Title: von Willebrand factor A domain-containing protein 5A (vwa5a), Xenopus tropicalis

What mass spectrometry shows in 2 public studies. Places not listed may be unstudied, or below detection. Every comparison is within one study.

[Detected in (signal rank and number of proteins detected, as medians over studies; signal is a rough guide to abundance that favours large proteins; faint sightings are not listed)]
back skin  rank 320 of 2100 (1 study)
toe tip  rank 340 of 2300 (1 study)
toe tip with claw  rank 510 of 2100 (1 study)

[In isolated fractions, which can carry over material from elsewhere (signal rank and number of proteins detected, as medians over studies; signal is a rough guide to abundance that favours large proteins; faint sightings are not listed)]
skin, stratum corneum  rank 320 of 1200 (1 study)

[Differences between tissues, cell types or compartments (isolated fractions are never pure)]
Xenopus tropicalis; clawed inner toe tips vs back skin: 1.9-fold lower (n=3)